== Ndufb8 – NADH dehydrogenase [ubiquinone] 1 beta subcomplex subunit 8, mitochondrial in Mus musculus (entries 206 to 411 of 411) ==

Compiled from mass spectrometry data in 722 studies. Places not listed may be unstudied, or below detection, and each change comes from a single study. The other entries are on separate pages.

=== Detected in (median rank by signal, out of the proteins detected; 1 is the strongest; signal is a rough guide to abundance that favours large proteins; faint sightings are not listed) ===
IMG microglial cells | no. 3000 of 7700 (2 studies, 2900 to 3200)
fibroblasts | no. 2800 of 6400 (2 studies, 2500 to 3000)
forepaw | no. 2100 of 3500 (1 study)
podocytes | no. 2600 of 5500 (2 studies, 2400 to 2900)
pre-B cells | no. 2000 of 3100 (1 study)
alveolar type 2 cells | no. 2200 of 3700 (1 study)
blood progenitor cells | no. 3300 of 8300 (1 study)
forebrain | no. 3200 of 7600 (1 study)
CD4+ T cells | no. 3100 of 7100 (7 studies, 1000 to 3800)
embryonic stem cells | no. 2700 of 5200 (21 studies, middle half 2200 to 3100)
spermatocytes | no. 3100 of 7000 (1 study)
activated B cells | no. 3300 of 7800 (2 studies, 2300 to 4300)
mIMCD-3 cells | no. 2600 of 4700 (1 study)
pericytes | no. 2700 of 5000 (1 study)
embryo head | no. 3300 of 7400 (1 study)
leukemia stem cells | no. 3000 of 6100 (2 studies, 1500 to 4500)
cytotoxic T cells | no. 3100 of 6300 (2 studies, 2900 to 3300)
somites | no. 3400 of 7500 (1 study)
anterior presomitic mesoderm | no. 3400 of 7500 (1 study)
peritoneal mast cells | no. 2700 of 4700 (1 study)
activated splenocytes | no. 2800 of 5000 (1 study)
brainstem | no. 2300 of 3300 (1 study)
C2C12 cells | no. 3100 of 6100 (2 studies, 1400 to 4800)
lung tumor | no. 2800 of 5000 (2 studies, 2600 to 3100)
liver sinusoidal endothelial cells | no. 3200 of 6500 (1 study)
head | no. 3100 of 5800 (1 study)
LM3 cells | no. 3100 of 5800 (1 study)
immortalized macrophages | no. 2800 of 4900 (1 study)
BV-2 cells | no. 3200 of 6200 (3 studies, 2800 to 3300)
Ba/F3 cells | no. 3000 of 5300 (2 studies, 2600 to 3500)
iKras PDAC cells | no. 3000 of 5100 (1 study)
MutuDC cells | no. 3400 of 6400 (1 study)
reprogrammed hepatocytes | no. 2600 of 3800 (1 study)
B cells | no. 3300 of 6000 (3 studies, 1400 to 4600)
lymph node T cells | no. 3600 of 7000 (1 study)
preosteoclasts | no. 3200 of 5600 (1 study)
posterior presomitic mesoderm | no. 3800 of 7400 (1 study)
CLU177 cells | no. 2800 of 4100 (1 study)
N9 microglia | no. 3700 of 6300 (1 study)
AML cells | no. 3500 of 5600 (1 study)
AML12 cells | no. 3600 of 5800 (2 studies, 2500 to 4600)
Th17 cells | no. 3700 of 6000 (1 study)
cortical astrocytes | no. 3900 of 6500 (1 study)
CGR8 cells | no. 3700 of 6000 (1 study)
hippocampal graft (Homo sapiens with Mus musculus) | no. 4300 of 7600 (1 study)
LLC cells | no. 3600 of 5500 (1 study)
NIH-3T3 cells | no. 3800 of 5800 (2 studies, 3300 to 4400)
ML-1 cells | no. 4200 of 7000 (1 study)
MH22a cells | no. 4200 of 6300 (1 study)
lung fibroblasts | no. 4700 of 7100 (1 study)
mammary xenograft tumor (Homo sapiens with Mus musculus) | no. 5700 of 8300 (1 study)

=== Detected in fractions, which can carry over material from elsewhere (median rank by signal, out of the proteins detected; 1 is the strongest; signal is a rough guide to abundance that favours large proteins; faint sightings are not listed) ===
prefrontal cortex, synaptic membranes | no. 93 of 3100 (1 study)
hippocampus, synaptic membranes | no. 130 of 2900 (1 study)
skeletal muscle, soluble fraction | no. 160 of 3100 (1 study)
striatum, synaptic membranes | no. 160 of 2700 (2 studies, 99 to 220)
cerebellum, synaptic membranes | no. 180 of 3000 (1 study)
heart, membranes | no. 220 of 3800 (2 studies, 140 to 290)
heart, mitochondria | no. 120 of 890 (15 studies, middle half 100 to 140)
skeletal muscle, mitochondria | no. 130 of 800 (2 studies)
hippocampus, P2 membrane fraction | no. 260 of 2900 (1 study)
brown adipose tissue, mitochondria | no. 160 of 1100 (6 studies, 130 to 310)
brain, mitochondria | no. 240 of 2400 (3 studies, 220 to 330)
heart, integral membranes | no. 180 of 1100 (1 study)
hippocampus, synaptosomes | no. 360 of 3900 (6 studies, 110 to 1100)
kidney, mitochondria | no. 200 of 1100 (2 studies, 180 to 220)
skeletal muscle, insoluble fraction | no. 270 of 1800 (1 study)
brain and spinal cord, myelin | no. 440 of 4400 (1 study)
retina, membranes | no. 370 of 2600 (2 studies, 280 to 460)
hippocampus, autophagic vesicles | no. 300 of 1800 (1 study)
synaptosomes | no. 350 of 2300 (2 studies, 320 to 390)
striatum, synaptic mitochondria | no. 240 of 1000 (1 study)
kidney tubular epithelial cells, mitochondria | no. 280 of 1400 (1 study)
kidney, integral membranes | no. 340 of 1700 (1 study)
neocortex, polysomes | no. 360 of 2000 (1 study)
liver, mitochondria | no. 350 of 1900 (6 studies, 260 to 670)
skeletal muscle, integral membranes | no. 270 of 1100 (1 study)
skeletal muscle, myofibrillar fraction | no. 270 of 1100 (1 study)
kidney, nuclear extract | no. 710 of 7200 (1 study)
cerebral cortex, synaptosomes | no. 670 of 6400 (2 studies, 510 to 840)
striatum, synaptosomes | no. 760 of 7800 (1 study)
cortical neuron soma, soma | no. 690 of 5800 (1 study)
brown adipocytes, mitochondria | no. 530 of 3200 (1 study)
cerebral cortex, synaptoneurosomes | no. 690 of 5500 (2 studies, 300 to 1100)
brain, membranes | no. 600 of 4000 (2 studies, 150 to 1000)
kidney, extracted fraction | no. 460 of 2300 (1 study)
prostate dorsolateral lobe, extracellular matrix | no. 330 of 1200 (1 study)
brain, synaptosomes | no. 420 of 1800 (1 study)
brain, myelin | no. 400 of 1600 (1 study)
spinal cord, insoluble fraction | no. 650 of 3800 (1 study)
liver, membranes | no. 650 of 3500 (1 study)
intestinal organoids, mitochondria | no. 580 of 2700 (1 study)
inferior colliculus, synaptosome-enriched P2 fraction | no. 890 of 4700 (1 study)
striatum synaptosomes, synaptosomes | no. 660 of 2500 (1 study)
spleen, integral membranes | no. 640 of 2200 (1 study)
brain, synaptoneurosomes | no. 900 of 4300 (1 study)
GT1-7 cells, light organelle pellet | no. 860 of 3500 (1 study)
frontal cortex, synaptosomes | no. 770 of 2800 (1 study)
GT1-7 cells, mitochondria | no. 860 of 3400 (1 study)
liver, cytoplasm | no. 1200 of 6600 (1 study)
cortical neuron neurites, neurites | no. 1000 of 4500 (1 study)
embryonic stem cells, nucleus | no. 1300 of 6700 (1 study)
liver, nuclear extract | no. 1700 of 6500 (1 study)
bone marrow, membranes | no. 2100 of 8500 (1 study)
gonadal white adipocytes, culture medium | no. 1900 of 6900 (1 study)
brain microvessels, microvascular fragments | no. 2400 of 9100 (1 study)
cerebral cortex, cytosol | no. 2400 of 8200 (1 study)

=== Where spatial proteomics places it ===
mitochondrion | cortical neurons, liver, E14TG2a cells

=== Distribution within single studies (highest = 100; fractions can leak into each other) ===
heart mitochondria 100, brown adipose tissue mitochondria 33, kidney mitochondria 28, liver mitochondria 22
heart 100, kidney 65, liver 59, skeletal muscle 55, down to spleen 42
kidney 100, spleen 9, lung 7, thymus 6
muscle-tendon junction 100, skeletal muscle 98, tendon 30
kidney 100, brain 66, liver 54
heart 100, brain 34, skeletal muscle 31, kidney 24, down to spleen 2
dorsal spinal cord 100, dorsal root ganglion 30, sciatic nerve 17, paw skin 11
retina 100, cone photoreceptors 80, rod photoreceptors 13
fractions of 4T1 cells: motile vesicles 100, 2800 g pellet 84, blebbisomes 71, large extracellular vesicles 13, down to small extracellular vesicles 1

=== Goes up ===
primary B cells from mouse lymph nodes | activated vs naive | 3-fold (n=3)
brain of C57BL/6J mice | 4 weeks vs 1 week of age | 2.7-fold (n=9)
brown adipose tissue of mice | 12 weeks high-fat diet vs chow diet, in wild type | 1.5-fold (n=4)
C2C12 mouse myoblast cells | Zbed6 knockout vs wild type | 2.2-fold
primary CD4+ T cells from mice transduced with an empty vector | CD3/CD28 activation for 48 h vs non-stimulated, empty vector | 2-fold (n=4)
mouse embryonic fibroblasts and early iPSC colonies during reprogramming with Yamanaka factors | CYLD-deficient vs wild-type, day 3 of reprogramming | 3.5-fold (n=3)
mini-gut organoids grown from mouse Lgr5+ intestinal stem cells in Matrigel | differentiated enterocyte-like state (Wnt inhibition with IWP-2) vs crypt-like state (Wnt stimulation with CHIR99021) | 1.7-fold (n=3)
mini-gut organoids grown in Matrigel from mouse Lgr5+ intestinal stem cells | differentiated (Wnt inhibition, IWP-2) vs crypt-like (Wnt stimulation, CHIR99021) | 1.7-fold (n=3)
kidney of C57BL/6J mice | 4 weeks vs 1 week of age | 3.2-fold (n=10)
mouse kidney medullary (KM) cells | ethanol vs untreated, in wild-type cells | quantified only in WT EtOH (n=3)
whole lenses of postnatal day 30 C57BL/6J mice vs whole lenses of postnatal day 1 C57BL/6J mice | postnatal day 30 vs postnatal day 1, wild type | 2.3-fold (n=3)
liver of female Lal-/- (lysosomal acid lipase-deficient) mice | lanifibranor (30 mg/kg, 21 days) vs vehicle | 2-fold (n=4)
mouse NIH/3T3 fibroblasts | cycloheximide vs control | 2.1-fold (n=4)
primary hepatocytes isolated from liver of adult male C57BL/6NTac mice and 2D-cultured vs liver of adult male C57BL/6NTac mice | 24 h 2D culture of primary hepatocytes vs whole liver | 2.7-fold (n=8)
sorted male germ cells from mouse testis | zygotene vs leptotene spermatocytes | 1.8-fold (n=3)
subcutaneous white adipose tissue of male C57BL/6J mice | cold (5 °C) vs thermoneutral (30 °C), 3 weeks | 4.5-fold (n=5)
triceps muscle of mice | exercise training vs sedentary | 1.8-fold (n=5)

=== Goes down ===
primary B cells from mouse lymph nodes, activated in culture | LPS + IL-4 stimulation vs naive | 7.5-fold (n=3)
CD19+ B cells sorted from lymph nodes of adult C57BL/6 mice | LPS and IL-4 (24 h) vs naive | 3.4-fold (n=3)
splenic CD23+ B cells from mice, purified and stimulated in vitro | TLR9 ligand added vs none, in wild-type B cells stimulated with anti-IgM and anti-CD40 | 1.5-fold (n=4)
splenic CD23+ B cells from mice, purified and stimulated in vitro | TLR9 ligand added vs none, in Rock1 knockout B cells stimulated with anti-IgM and anti-CD40 | 1.4-fold (n=4)
brainstem of 10-day-old mice | Pex2 knockout vs control | 1.6-fold (n=5)
crude mitochondrial fraction from brown adipose tissue of adult mice | cold (6 °C) for 7 days vs thermoneutrality (30 °C) | 1.7-fold (n=3)
brown adipose tissue of adult mice | germline Ucp1 knockout vs wild type | 2-fold (n=8)
C2C12 mouse myotubes | sorafenib vs DMSO | 1.7-fold (n=3)
primary CD4+ T cells from mice transduced with a Foxk1 vector vs primary CD4+ T cells from mice transduced with an empty vector | FOXK1 overexpression vs empty vector, both activated with CD3/CD28 for 48 h | 1.8-fold (n=4)
CD8+ T cells from wild-type mice | CD3/CD28 stimulation for 48 h vs not stimulated, Foxk1 knockout | 2.5-fold (n=4)
isolated colonic epithelial cells of mice | epithelial Dhps deletion vs floxed control, both infected with Citrobacter rodentium | 1.8-fold (n=3)
EpCAM+ colonic epithelial cells sorted from distal colon of C57BL/6 mice | wild-type C. rodentium-attached cells (6 dpi) vs uninfected | 1.5-fold (n=3)
EpCAM+ colonic epithelial cells sorted from distal colon of C57BL/6 mice | CRM12 C. rodentium-attached cells (6 dpi) vs uninfected | 1.4-fold (n=3)
in vitro activated cytotoxic T lymphocytes from mouse, maintained in IL-2 | Usp30 knockout vs wild type, both restimulated with anti-CD3 for 4.5 h | 2.5-fold (n=4)
in vitro activated cytotoxic T lymphocytes from mouse, maintained in IL-2 | Usp30 knockout vs wild type, both restimulated with anti-CD3 for 4.5 h plus cycloheximide | 5.7-fold (n=4)
medium conditioned for 24 h by gonadal white adipose tissue adipocytes from high-fat-diet-fed mice | medium from Atg7 knockout adipocytes vs medium from wild type adipocytes, both on high-fat diet | 1.8-fold (n=4)
heart mitochondria isolated from 17-week-old mice | Clpp knockout vs wild type | 2-fold (n=3)
ultrapure mitochondria isolated from hearts of 11-week-old mice | Ssbp1 knockout vs control | 5.2-fold (n=5)
ultrapure mitochondria isolated from hearts of 17-week-old mice | Ssbp1 knockout vs control | 9.9-fold (n=5)
heart tissue of mice | heterozygous Chchd10 mutant knock-in vs wild type | 2.6-fold (n=4)
Percoll-purified mitochondria from hearts of mice | Polrmt knockout vs control | 3.2-fold (n=9)
Percoll-purified mitochondria from hearts of mice | Tfam knockout vs control | 8.8-fold (n=2)
Percoll-purified mitochondria from hearts of mice | Mterf4 knockout vs control | 10-fold (n=4)
Percoll-purified mitochondria from hearts of mice | Lrpprc knockout vs control | 1.9-fold (n=3); this study has 2 more such comparisons
hearts of C57BL/6J mice | Ant1 knockout vs wild type | 2.6-fold (n=3)
heart tissue of mice | Barth syndrome model vs wild type, both given solvent | 2.5-fold (n=3)
heart of mice fed regular chow or nicotinamide riboside chow | Taz knockout vs wild type, both on regular chow | 1.9-fold (n=6)
NP-40 soluble fraction of left ventricles of 14-17 week old mice | Rbm20 R636Q knock-in vs wild type | 1.5-fold (n=6)
left ventricular heart tissue of mice with cardiomyocyte-selective Rhot1/2 deletion or controls | cardiomyocyte Rhot1/2 knockout vs control, at 4 weeks of age | 1.6-fold (n=6)
immortalized adult-derived mouse microglial (IMG) cells | LPS (24 h) vs untreated, in wild type cells | 1.7-fold (n=3)
intestinal crypts from adult Apc wild-type mice | Stard7 intestinal epithelial knockout vs Stard7 floxed control, in Apc wild-type mice | 2-fold (n=5)
kidney of adult mice | unilateral ureteral obstruction vs sham operation | 6.7-fold (n=5)
mitochondria isolated from liver of adult C3H/HeJ mice | DEN-induced tumor vs saline-treated liver | 1.6-fold (n=8)
mitochondria isolated from liver of adult C3H/HeJ mice | DEN-induced tumor vs nontumor tissue of DEN-treated mice | 2-fold (n=9)
liver of C57BL/6N-background mice | Apc/Smad4 intestinal cancer cachexia vs wild-type littermates, males | 1.4-fold (n=2)
liver of LAP-tTA/tetO-MYC mice | MYC-driven hepatocellular carcinoma (MYC on) vs normal liver (MYC off) | 2.8-fold (n=9)
liver tissue of adult male C57BL/6N mice on a chow diet | IMT vs vehicle, both on a chow diet | 3.2-fold (n=3)
liver tissue of adult male C57BL/6N mice on a high-fat diet | IMT vs vehicle, both on a high-fat diet | 4-fold (n=3)
ultrapure mitochondria isolated from liver of adult male C57BL/6N mice on a chow diet | IMT vs vehicle, both on a chow diet | 3.4-fold (n=3)
ultrapure mitochondria isolated from liver of adult male C57BL/6N mice on a high-fat diet | IMT vs vehicle, both on a high-fat diet | 4.3-fold (n=3)
liver of mice | liver-specific Lonp1 knockout vs wild type | 3.5-fold (n=3)
mouse macrophages in culture | Neisseria OMVs (50 µg/mL, 24 h) vs PBS | 1.7-fold (n=3)
oocyte-like cells (mini-oocytes) induced in culture from mouse embryonic stem cells vs fully grown oocytes collected from ovaries of mice | 4F mini-oocytes (day 21) vs in vivo fully grown oocytes | quantified only in In vivo oocytes (n=3)
YFP-high sorted Purkinje neurons of mice | Mfn2 knockout vs control, at 8 weeks | 2.3-fold (n=3)
phagosomes isolated from RAW264.7 mouse macrophages | IFN-γ activation vs resting | 2.5-fold (n=3)
right ventricle of mice | Pkp2 conditional knockout vs control | 1.5-fold (n=5)
skeletal muscle of C57BL/6N mice | CAG-TFAM overexpression vs control | 5.5-fold (n=4)

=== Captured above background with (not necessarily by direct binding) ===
EU-RNA click-chemistry pull-downs from mouse embryonic stem cells | EU-labelled vs no-EU control, 0 h of NANOG degradation | quantified only in EU 0 h (n=3)
EU-RNA click-chemistry pull-downs from mouse embryonic stem cells | EU-labelled vs no-EU control, 2 h of NANOG degradation | quantified only in EU 2 h (n=3)
EU-RNA click-chemistry pull-downs from mouse embryonic stem cells | EU-labelled vs no-EU control, 6 h of NANOG degradation | quantified only in EU 6 h (n=3)
streptavidin pull-downs of mitochondrial proximity-labeled proteins from dissociated kidney cells of healthy C57BL/6 mice | photocatalyst CAT-S labeling vs no-catalyst control | 3.2-fold (n=3)
antibody-guided proximity-labeling pull-downs from mouse RAW264.7 macrophage cells | SSBP1 antibody vs PABPC1 antibody | 3.4-fold (n=3)

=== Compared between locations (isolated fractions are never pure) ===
extracellular vesicles from mouse 4T1 breast cancer cells | MoVes vs small EVs | 200-fold higher (n=3)
extracellular vesicles from mouse 4T1 breast cancer cells | MoVes vs large EVs | 6.4-fold higher (n=3)
Mus musculus | isolated brain endothelial cells vs full brain tissue | 1.7-fold lower (n=4)
Mus musculus | GFP-positive interneurons vs GFP-negative cells, both sham | 1.9-fold lower (n=6)
Mus musculus | dorsal spinal cord vs dorsal root ganglia | 3.3-fold higher (n=6)
FACS-sorted cells from mouse embryonic stem cell-derived gastruloids | BFP-positive vs reporter-negative cells | 1.6-fold lower (n=3)
Mus musculus mitochondria | heart vs brown adipose tissue | 3.3-fold higher (n=5)
Mus musculus | heart vs skeletal muscle | 1.8-fold higher (n=4)
Mus musculus | kidney vs brain | 1.5-fold higher (n=2)
Mus musculus nuclear extract | kidney vs liver, ZT4 | 3.6-fold higher (n=3)
Mus musculus nuclear extract | kidney vs liver, ZT7 | 2.3-fold higher (n=3)
Mus musculus | abscess vs cortex, 4 days post infection | 4.8-fold lower (n=3)
Mus musculus mitochondria | liver vs heart | 4.5-fold lower (n=5)
Mus musculus | liver vs brain | 1.9-fold lower (n=2)
Mus musculus | lung vs kidney | 16-fold lower (n=3)
Mus musculus | outer nuclear layer vs photoreceptor segments, in control mice | 7.7-fold lower (n=6)
heart tissue of mice | right atrium vs right ventricle | 2.1-fold lower (n=3)
Mus musculus | epithelial cell-enriched fraction vs whole jejunum tissue | 1.5-fold higher (n=9)
soleus muscle of mice, dissected into parts | tendon vs central muscle | 3-fold lower (n=4)
soleus muscle of mice, dissected into parts | tendon vs muscle-tendon junction | 3.5-fold lower (n=4)
Mus musculus | thymus vs spleen | 1.6-fold lower (n=3)